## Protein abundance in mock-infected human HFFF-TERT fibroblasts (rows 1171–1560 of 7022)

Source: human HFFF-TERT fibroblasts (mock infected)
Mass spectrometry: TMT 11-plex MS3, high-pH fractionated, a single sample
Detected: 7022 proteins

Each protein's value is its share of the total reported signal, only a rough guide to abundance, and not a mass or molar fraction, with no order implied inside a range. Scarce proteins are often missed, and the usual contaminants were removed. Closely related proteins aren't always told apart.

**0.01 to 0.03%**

| symbol | description |
| --- | --- |
| ABCC1 | Multidrug resistance-associated protein 1 |
| ABR | Active breakpoint cluster region-related protein |
| ACAD9 | Complex I assembly factor ACAD9, mitochondrial |
| ACOX1 | Peroxisomal acyl-coenzyme A oxidase 1 |
| ACTR1A | Alpha-centractin |
| ADAM9 | Disintegrin and metalloproteinase domain-containing protein 9 |
| ADD1 | Alpha-adducin |
| ADK | Adenosine kinase |
| ADSS2 | Adenylosuccinate synthetase isozyme 2 |
| AFDN | Afadin |
| AFG2A | ATPase family gene 2 protein homolog A |
| AFG3L2 | Mitochondrial inner membrane m-AAA protease component AFG3L2 |
| AHSA1 | Activator of 90 kDa heat shock protein ATPase homolog 1 |
| AIMP2 | Aminoacyl tRNA synthase complex-interacting multifunctional protein 2 |
| AK1 | Adenylate kinase isoenzyme 1 |
| ALDOC | Fructose-bisphosphate aldolase C |
| ALYREF | THO complex subunit 4 |
| ANKFY1 | Rabankyrin-5 |
| AP1B1 | AP-1 complex subunit beta-1 |
| AP1M1 | AP-1 complex subunit mu-1 |
| APEH | Acylamino-acid-releasing enzyme |
| APEX1 | DNA repair nuclease/redox regulator APEX1 |
| API5 | Apoptosis inhibitor 5 |
| ARF3 | ADP-ribosylation factor 3 |
| ARHGAP17 | Rho GTPase-activating protein 17 |
| ARHGAP18 | Rho GTPase-activating protein 18 |
| ARHGEF1 | Rho guanine nucleotide exchange factor 1 |
| ARHGEF18 | Rho guanine nucleotide exchange factor 18 |
| ARHGEF7 | Rho guanine nucleotide exchange factor 7 |
| ARMCX3 | Armadillo repeat-containing X-linked protein 3 |
| ARPC4 | Actin-related protein 2/3 complex subunit 4 |
| ASL | Argininosuccinate lyase |
| ATP6V1E1 | V-type proton ATPase subunit E 1 |
| BANF1 | Barrier-to-autointegration factor |
| BCAP29 | B-cell receptor-associated protein 29 |
| BCAR1 | Breast cancer anti-estrogen resistance protein 1 |
| BICD2 | Protein bicaudal D homolog 2 |
| BIN1 | Myc box-dependent-interacting protein 1 |
| BIRC6 | Dual E2 ubiquitin-conjugating enzyme/E3 ubiquitin-protein ligase BIRC6 |
| BPTF | Nucleosome-remodeling factor subunit BPTF |
| BUB3 | Mitotic checkpoint protein BUB3 |
| BZW2 | eIF5-mimic protein 1 |
| CAB39 | Calcium-binding protein 39 |
| CAPG | Macrophage-capping protein |
| CAPNS1 | Calpain small subunit 1 |
| CAPRIN1 | Caprin-1 |
| CARM1 | Histone-arginine methyltransferase CARM1 |
| CAT | Catalase |
| CBR3 | Carbonyl reductase [NADPH] 3 |
| CBS | Cystathionine beta-synthase |
| CBX1 | Chromobox protein homolog 1 |
| CBX5 | Chromobox protein homolog 5 |
| CCN2 | CCN family member 2 |
| CD109 | CD109 antigen |
| CD248 | Endosialin |
| CDC27 | Cell division cycle protein 27 homolog |
| CDC42BPB | Serine/threonine-protein kinase MRCK beta |
| CDC73 | Parafibromin |
| CDH2 | Cadherin-2 |
| CDK11B | Cyclin-dependent kinase 11B |
| CDKN2AIP | CDKN2A-interacting protein |
| CDV3 | Protein CDV3 homolog |
| CHERP | Calcium homeostasis endoplasmic reticulum protein |
| CHMP1A | Charged multivesicular body protein 1a |
| CIT | Citron Rho-interacting kinase |
| CLASP2 | CLIP-associating protein 2 |
| CLTB | Clathrin light chain B |
| CMPK1 | UMP-CMP kinase |
| COG7 | Conserved oligomeric Golgi complex subunit 7 |
| COPS3 | COP9 signalosome complex subunit 3 |
| CPNE1 | Copine-1 |
| CPSF6 | Cleavage and polyadenylation specificity factor subunit 6 |
| CRABP2 | Cellular retinoic acid-binding protein 2 |
| CRYBG3 | Very large A-kinase anchor protein |
| CRYZ | Quinone oxidoreductase |
| CSK | Tyrosine-protein kinase CSK |
| CSRP2 | Cysteine and glycine-rich protein 2 |
| CSTB | Cystatin-B |
| CTNNA2 | Catenin alpha-2 |
| CUL1 | Cullin-1 |
| CUL2 | Cullin-2 |
| CYB5R3 | NADH-cytochrome b5 reductase 3 |
| CYFIP1 | Cytoplasmic FMR1-interacting protein 1 |
| CYP51A1 | Lanosterol 14-alpha demethylase |
| DDX18 | ATP-dependent RNA helicase DDX18 |
| DDX39A | ATP-dependent RNA helicase DDX39A |
| DEK | Protein DEK |
| DENR | Density-regulated protein |
| DHX16 | Pre-mRNA-splicing factor ATP-dependent RNA helicase DHX16 |
| DHX29 | ATP-dependent RNA helicase DHX29 |
| DHX30 | ATP-dependent RNA helicase DHX30 |
| DHX8 | ATP-dependent RNA helicase DHX8 |
| DIDO1 | Death-inducer obliterator 1 |
| DIS3L2 | DIS3-like exonuclease 2 |
| DKC1 | H/ACA ribonucleoprotein complex subunit DKC1 |
| DLST | Dihydrolipoyllysine-residue succinyltransferase component of 2-oxoglutarate dehydrogenase complex, mitochondrial |
| DNAJA1 | DnaJ homolog subfamily A member 1 |
| DNAJB1 | DnaJ homolog subfamily B member 1 |
| DNAJB4 | DnaJ homolog subfamily B member 4 |
| DNAJC10 | DnaJ homolog subfamily C member 10 |
| DNMBP | Dynamin-binding protein |
| DPP9 | Dipeptidyl peptidase 9 |
| DRG2 | Developmentally-regulated GTP-binding protein 2 |
| EDF1 | Endothelial differentiation-related factor 1 |
| EFHD2 | EF-hand domain-containing protein D2 |
| EFL1 | Elongation factor-like GTPase 1 |
| EGFR | Epidermal growth factor receptor |
| EHBP1L1 | EH domain-binding protein 1-like protein 1 |
| EIF2B3 | Translation initiation factor eIF2B subunit gamma |
| EIF3H | Eukaryotic translation initiation factor 3 subunit H |
| EIF3M | Eukaryotic translation initiation factor 3 subunit M |
| EIF4H | Eukaryotic translation initiation factor 4H |
| ELAVL1 | ELAV-like protein 1 |
| ELMO2 | Engulfment and cell motility protein 2 |
| EMC1 | ER membrane protein complex subunit 1 |
| EMD | Emerin |
| EMILIN1 | EMILIN-1 |
| ENG | Endoglin |
| ENPP1 | Ectonucleotide pyrophosphatase/phosphodiesterase family member 1 |
| EPPK1 | Epiplakin |
| ERLEC1 | Endoplasmic reticulum lectin 1 |
| ERLIN1 | Erlin-1 |
| ETFA | Electron transfer flavoprotein subunit alpha, mitochondrial |
| EXOC1 | Exocyst complex component 1 |
| EXOC2 | Exocyst complex component 2 |
| EXOC5 | Exocyst complex component 5 |
| FABP5 | Fatty acid-binding protein 5 |
| FAM114A2 | Protein FAM114A2 |
| FBLN2 | Fibulin-2 |
| FDPS | Farnesyl pyrophosphate synthase |
| FKBP3 | Peptidyl-prolyl cis-trans isomerase FKBP3 |
| FKBP7 | Peptidyl-prolyl cis-trans isomerase FKBP7 |
| FLOT1 | Flotillin-1 |
| FLOT2 | Flotillin-2 |
| FNDC3B | Fibronectin type III domain-containing protein 3B |
| FXR2 | RNA-binding protein FXR2 |
| GAK | Cyclin-G-associated kinase |
| GBA1 | Lysosomal acid glucosylceramidase |
| GFM1 | Elongation factor G, mitochondrial |
| GMPR2 | GMP reductase 2 |
| GNAS | Guanine nucleotide-binding protein G(s) subunit alpha isoforms XLas |
| GNL2 | Nucleolar GTP-binding protein 2 |
| GOLGA5 | Golgin subfamily A member 5 |
| GPD2 | Glycerol-3-phosphate dehydrogenase, mitochondrial |
| GPHN | Gephyrin |
| GPX8 | Probable glutathione peroxidase 8 |
| GTF2F2 | General transcription factor IIF subunit 2 |
| GTF3C1 | General transcription factor 3C polypeptide 1 |
| GTPBP4 | GTP-binding protein 4 |
| H2AC18 | Histone H2A type 2-A |
| HADH | Hydroxyacyl-coenzyme A dehydrogenase, mitochondrial |
| HMGCS1 | Hydroxymethylglutaryl-CoA synthase, cytoplasmic |
| HNRNPH3 | Heterogeneous nuclear ribonucleoprotein H3 |
| HSD17B12 | Very-long-chain 3-oxoacyl-CoA reductase |
| IARS2 | Isoleucine--tRNA ligase, mitochondrial |
| ICAM1 | Intercellular adhesion molecule 1 |
| IDH3A | Isocitrate dehydrogenase [NAD] subunit alpha, mitochondrial |
| IGBP1 | Immunoglobulin-binding protein 1 |
| ILVBL | 2-hydroxyacyl-CoA lyase 2 |
| IMPA1 | Inositol monophosphatase 1 |
| INPPL1 | Phosphatidylinositol 3,4,5-trisphosphate 5-phosphatase 2 |
| IPO9 | Importin-9 |
| IST1 | IST1 homolog |
| ITGB3 | Integrin beta-3 |
| ITGB5 | Integrin beta-5 |
| ITPR2 | Inositol 1,4,5-trisphosphate-gated calcium channel ITPR2 |
| ITSN1 | Intersectin-1 |
| ITSN2 | Intersectin-2 |
| JAG1 | Protein jagged-1 |
| JCAD | Junctional cadherin 5-associated protein |
| KDM3B | Lysine-specific demethylase 3B |
| KIF13A | Kinesin-like protein KIF13A |
| KIF13B | Kinesin-like protein KIF13B |
| KIF23 | Kinesin-like protein KIF23 |
| L1CAM | Neural cell adhesion molecule L1 |
| LAMP1 | Lysosome-associated membrane glycoprotein 1 |
| LIMD1 | LIM domain-containing protein 1 |
| LMAN2 | Vesicular integral-membrane protein VIP36 |
| LTN1 | E3 ubiquitin-protein ligase listerin |
| MAP1S | Microtubule-associated protein 1S |
| MAP4K4 | Mitogen-activated protein kinase kinase kinase kinase 4 |
| MAT2A | S-adenosylmethionine synthase isoform type-2 |
| MBNL1 | Muscleblind-like protein 1 |
| MDC1 | Mediator of DNA damage checkpoint protein 1 |
| ME1 | NADP-dependent malic enzyme |
| METAP1 | Methionine aminopeptidase 1 |
| MICALL1 | MICAL-like protein 1 |
| MLEC | Malectin |
| MON2 | Protein MON2 homolog |
| MTAP | S-methyl-5'-thioadenosine phosphorylase |
| MTR | Methionine synthase |
| MYO1E | Unconventional myosin-Ie |
| MYPN | Myopalladin |
| NAA10 | N-alpha-acetyltransferase 10 |
| NAA25 | N-alpha-acetyltransferase 25, NatB auxiliary subunit |
| NACA | Nascent polypeptide-associated complex subunit alpha, muscle-specific form |
| NAP1L4 | Nucleosome assembly protein 1-like 4 |
| NAPA | Alpha-soluble NSF attachment protein |
| NAV1 | Neuron navigator 1 |
| NCBP1 | Nuclear cap-binding protein subunit 1 |
| NDC80 | Kinetochore protein NDC80 homolog |
| NEK7 | Serine/threonine-protein kinase Nek7 |
| NEK9 | Serine/threonine-protein kinase Nek9 |
| NFXL1 | NF-X1-type zinc finger protein NFXL1 |
| NHERF1 | Na(+)/H(+) exchange regulatory cofactor NHE-RF1 |
| NHERF2 | Na(+)/H(+) exchange regulatory cofactor NHE-RF2 |
| NIFK | MKI67 FHA domain-interacting nucleolar phosphoprotein |
| NIPBL | Nipped-B-like protein |
| NLN | Neurolysin, mitochondrial |
| NMT1 | Glycylpeptide N-tetradecanoyltransferase 1 |
| NOP14 | Nucleolar protein 14 |
| NOP2 | 28S rRNA (cytosine(4447)-C(5))-methyltransferase |
| NPLOC4 | Nuclear protein localization protein 4 homolog |
| NUCKS1 | Nuclear ubiquitous casein and cyclin-dependent kinase substrate 1 |
| NUP107 | Nuclear pore complex protein Nup107 |
| NUP88 | Nuclear pore complex protein Nup88 |
| NXF1 | Nuclear RNA export factor 1 |
| OGA | Protein O-GlcNAcase |
| OSBPL3 | Oxysterol-binding protein-related protein 3 |
| P3H3 | Prolyl 3-hydroxylase 3 |
| PBXIP1 | Pre-B-cell leukemia transcription factor-interacting protein 1 |
| PCYOX1 | Prenylcysteine oxidase 1 |
| PDAP1 | 28 kDa heat- and acid-stable phosphoprotein |
| PDCD5 | Programmed cell death protein 5 |
| PDHA1 | Pyruvate dehydrogenase E1 component subunit alpha, somatic form, mitochondrial |
| PDIA5 | Protein disulfide-isomerase A5 |
| PEA15 | Astrocytic phosphoprotein PEA-15 |
| PEPD | Xaa-Pro dipeptidase |
| PES1 | Pescadillo homolog |
| PHPT1 | 14 kDa phosphohistidine phosphatase |
| PITPNA | Phosphatidylinositol transfer protein alpha isoform |
| PML | Protein PML |
| POGLUT3 | Protein O-glucosyltransferase 3 |
| POLDIP3 | Polymerase delta-interacting protein 3 |
| PPFIA1 | Liprin-alpha-1 |
| PPID | Peptidyl-prolyl cis-trans isomerase D |
| PPIF | Peptidyl-prolyl cis-trans isomerase F, mitochondrial |
| PPM1G | Protein phosphatase 1G |
| PPP1R10 | Serine/threonine-protein phosphatase 1 regulatory subunit 10 |
| PPP1R7 | Protein phosphatase 1 regulatory subunit 7 |
| PPP2R5D | Serine/threonine-protein phosphatase 2A 56 kDa regulatory subunit delta isoform |
| PPP5C | Serine/threonine-protein phosphatase 5 |
| PPP6R3 | Serine/threonine-protein phosphatase 6 regulatory subunit 3 |
| PRKAG1 | 5'-AMP-activated protein kinase subunit gamma-1 |
| PRKAR2A | cAMP-dependent protein kinase type II-alpha regulatory subunit |
| PRMT5 | Protein arginine N-methyltransferase 5 |
| PRPF31 | U4/U6 small nuclear ribonucleoprotein Prp31 |
| PRPH | Peripherin |
| PRRC1 | Protein PRRC1 |
| PRRC2A | Protein PRRC2A |
| PRRC2B | Protein PRRC2B |
| PSIP1 | PC4 and SFRS1-interacting protein |
| PSMA2 | Proteasome subunit alpha type-2 |
| PSMB5 | Proteasome subunit beta type-5 |
| PSMD4 | 26S proteasome non-ATPase regulatory subunit 4 |
| PSMD6 | 26S proteasome non-ATPase regulatory subunit 6 |
| PSMD9 | 26S proteasome non-ATPase regulatory subunit 9 |
| PSME4 | Proteasome activator complex subunit 4 |
| PSPC1 | Paraspeckle component 1 |
| PTMA | Prothymosin alpha |
| PTPN1 | Tyrosine-protein phosphatase non-receptor type 1 |
| PTPN12 | Tyrosine-protein phosphatase non-receptor type 12 |
| PURA | Transcriptional activator protein Pur-alpha |
| RAB11B | Ras-related protein Rab-11B |
| RABEP1 | Rab GTPase-binding effector protein 1 |
| RACGAP1 | Rac GTPase-activating protein 1 |
| RANBP1 | Ran-specific GTPase-activating protein |
| RAP1B | Ras-related protein Rap-1b |
| RAP1GDS1 | Rap1 GTPase-GDP dissociation stimulator 1 |
| RBBP7 | Histone-binding protein RBBP7 |
| RBM17 | Splicing factor 45 |
| RBM26 | RNA-binding protein 26 |
| RBM3 | RNA-binding protein 3 |
| REEP5 | Receptor expression-enhancing protein 5 |
| REXO2 | Oligoribonuclease, mitochondrial |
| RFC1 | Replication factor C subunit 1 |
| RIPK1 | Receptor-interacting serine/threonine-protein kinase 1 |
| RNF40 | E3 ubiquitin-protein ligase BRE1B |
| ROBO1 | Roundabout homolog 1 |
| RPL22 | Large ribosomal subunit protein eL22 |
| RPL26 | Large ribosomal subunit protein uL24 |
| RPL27A | Large ribosomal subunit protein uL15 |
| RPL29 | Large ribosomal subunit protein eL29 |
| RPL37A | Large ribosomal subunit protein eL43 |
| RPLP2 | Large ribosomal subunit protein P2 |
| RPS15 | Small ribosomal subunit protein uS19 |
| RPS15A | Small ribosomal subunit protein uS8 |
| RPS20 | Small ribosomal subunit protein uS10 |
| RPS25 | Small ribosomal subunit protein eS25 |
| RPS28 | Small ribosomal subunit protein eS28 |
| RSF1 | Remodeling and spacing factor 1 |
| RTF1 | RNA polymerase-associated protein RTF1 homolog |
| RTN4 | Reticulon-4 |
| RUFY1 | RUN and FYVE domain-containing protein 1 |
| SACM1L | Phosphatidylinositol-3-phosphatase SAC1 |
| SARM1 | NAD(+) hydrolase SARM1 |
| SCAF11 | Protein SCAF11 |
| SCYL1 | N-terminal kinase-like protein |
| SEMA3C | Semaphorin-3C |
| SGTA | Small glutamine-rich tetratricopeptide repeat-containing protein alpha |
| SH3BGRL | Adapter SH3BGRL |
| SH3BGRL3 | SH3 domain-binding glutamic acid-rich-like protein 3 |
| SIN3A | Paired amphipathic helix protein Sin3a |
| SIPA1L1 | Signal-induced proliferation-associated 1-like protein 1 |
| SKP1 | S-phase kinase-associated protein 1 |
| SLC25A5 | ADP/ATP translocase 2 |
| SNRPD2 | Small nuclear ribonucleoprotein Sm D2 |
| SNTB2 | Beta-2-syntrophin |
| SNW1 | SNW domain-containing protein 1 |
| SNX18 | Sorting nexin-18 |
| SNX2 | Sorting nexin-2 |
| SNX3 | Sorting nexin-3 |
| SORD | Sorbitol dehydrogenase |
| SPART | Spartin |
| SPECC1 | Cytospin-B |
| SPEN | Msx2-interacting protein |
| SPTBN4 | Spectrin beta chain, non-erythrocytic 4 |
| SPTLC2 | Serine palmitoyltransferase 2 |
| SQSTM1 | Sequestosome-1 |
| SRM | Spermidine synthase |
| SRSF3 | Serine/arginine-rich splicing factor 3 |
| SRSF4 | Serine/arginine-rich splicing factor 4 |
| STAM | Signal transducing adapter molecule 1 |
| STK24 | Serine/threonine-protein kinase 24 |
| STMN1 | Stathmin |
| STT3B | Dolichyl-diphosphooligosaccharide--protein glycosyltransferase subunit STT3B |
| STXBP1 | Syntaxin-binding protein 1 |
| STXBP3 | Syntaxin-binding protein 3 |
| STXBP5 | Syntaxin-binding protein 5 |
| SUCLA2 | Succinate--CoA ligase [ADP-forming] subunit beta, mitochondrial |
| SUGT1 | Protein SGT1 homolog |
| SUN2 | SUN domain-containing protein 2 |
| SVIL | Supervillin |
| SYMPK | Symplekin |
| SYNE3 | Nesprin-3 |
| TAOK1 | Serine/threonine-protein kinase TAO1 |
| TBC1D23 | TBC1 domain family member 23 |
| TBCA | Tubulin-specific chaperone A |
| TBCB | Tubulin-folding cofactor B |
| TES | Testin |
| TFG | Protein TFG |
| THOC1 | THO complex subunit 1 |
| THOP1 | Thimet oligopeptidase |
| TIMM44 | Mitochondrial import inner membrane translocase subunit TIM44 |
| TJP2 | Tight junction protein 2 |
| TMED10 | Transmembrane emp24 domain-containing protein 10 |
| TMEM263 | Transmembrane protein 263 |
| TMEM43 | Transmembrane protein 43 |
| TNRC6B | Trinucleotide repeat-containing gene 6B protein |
| TRA2B | Transformer-2 protein homolog beta |
| TRAP1 | Heat shock protein 75 kDa, mitochondrial |
| TUBA1C | Tubulin alpha-1C chain |
| U2AF2 | Splicing factor U2AF 65 kDa subunit |
| U2SURP | U2 snRNP-associated SURP motif-containing protein |
| UBA3 | NEDD8-activating enzyme E1 catalytic subunit |
| UBE2I | SUMO-conjugating enzyme UBC9 |
| UBE2Z | Ubiquitin-conjugating enzyme E2 Z |
| UBE4B | Ubiquitin conjugation factor E4 B |
| UMPS | Uridine 5'-monophosphate synthase |
| UQCRC1 | Cytochrome b-c1 complex subunit 1, mitochondrial |
| USP10 | Ubiquitin carboxyl-terminal hydrolase 10 |
| USP15 | Ubiquitin carboxyl-terminal hydrolase 15 |
| USP16 | Ubiquitin carboxyl-terminal hydrolase 16 |
| USP4 | Ubiquitin carboxyl-terminal hydrolase 4 |
| USP8 | Ubiquitin carboxyl-terminal hydrolase 8 |
| UTP14A | U3 small nucleolar RNA-associated protein 14 homolog A |
| VAT1 | Synaptic vesicle membrane protein VAT-1 homolog |
| VCPIP1 | Deubiquitinating protein VCPIP1 |
| VDAC3 | Non-selective voltage-gated ion channel VDAC3 |
| VPS18 | Vacuolar protein sorting-associated protein 18 homolog |
| VPS45 | Vacuolar protein sorting-associated protein 45 |
| VPS4B | Vacuolar protein sorting-associated protein 4B |
| VPS53 | Vacuolar protein sorting-associated protein 53 homolog |
| VWA8 | von Willebrand factor A domain-containing protein 8 |
| WAPL | Wings apart-like protein homolog |
| WBP11 | WW domain-binding protein 11 |
| WDR11 | WD repeat-containing protein 11 |
| WDR3 | WD repeat-containing protein 3 |
| WFS1 | Wolframin |
| XAB2 | Pre-mRNA-splicing factor SYF1 |
| XRN1 | 5'-3' exoribonuclease 1 |
| XRN2 | 5'-3' exoribonuclease 2 |
| ZC3H14 | Zinc finger CCCH domain-containing protein 14 |
| ZC3H15 | Zinc finger CCCH domain-containing protein 15 |
| ZC3H18 | Zinc finger CCCH domain-containing protein 18 |
| ZC3H4 | Zinc finger CCCH domain-containing protein 4 |
| ZFR | Zinc finger RNA-binding protein |
| ZMPSTE24 | CAAX prenyl protease 1 homolog |
| ZPR1 | Zinc finger protein ZPR1 |
| ZW10 | Centromere/kinetochore protein zw10 homolog |